## SAOUHSC_01814, UspA domain-containing protein in Staphylococcus aureus [Q2FXM1]

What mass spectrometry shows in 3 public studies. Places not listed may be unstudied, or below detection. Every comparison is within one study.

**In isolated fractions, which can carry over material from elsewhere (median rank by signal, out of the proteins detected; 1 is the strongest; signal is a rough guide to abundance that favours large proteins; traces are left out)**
cultured cells, cell surface; rank 110 of 750 (1 study)
cultured cells, culture medium; rank 150 of 620 (1 study)

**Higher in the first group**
A549 cell infection environment vs TSB medium [ciprofloxacin-resistant Staphylococcus aureus (strain NCTC 8325 background)]: 2.8-fold (n=3)
A549 cell infection environment vs TSB medium [ciprofloxacin-sensitive Staphylococcus aureus (strain NCTC 8325 background)]: 1.9-fold (n=3)

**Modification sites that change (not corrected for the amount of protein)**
S120 phosphorylation (Q2FXM1): stp deletion vs wild type [Staphylococcus aureus cultures exposed to acidic DMEM]: 2.1-fold lower (n=4)
S39 phosphorylation (Q2FXM1): acidic pH 5.5 vs pH 7.4, wild type [Staphylococcus aureus NCTC 8325 cells]: 2-fold higher (n=4)